Leu-Lys

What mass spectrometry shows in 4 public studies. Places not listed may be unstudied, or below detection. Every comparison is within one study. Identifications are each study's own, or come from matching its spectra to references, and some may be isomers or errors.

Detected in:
  jejunum lumen (Homo sapiens)	1 study
  intestinal lumen (Homo sapiens)	1 study
  stool (Homo sapiens)	1 study
  A549 cells (Homo sapiens)	1 study
  A549 cells (Homo sapiens with Rickettsia parkeri)	1 study
  cecal contents (Mus musculus)	1 study
  cecal contents (Mus musculus with Eggerthella lenta)	1 study
  large intestine contents (Mus musculus)	1 study
  large intestine contents (Mus musculus with Eggerthella lenta)	1 study
  small intestine contents (Mus musculus)	1 study
  small intestine contents (Mus musculus with Eggerthella lenta)	1 study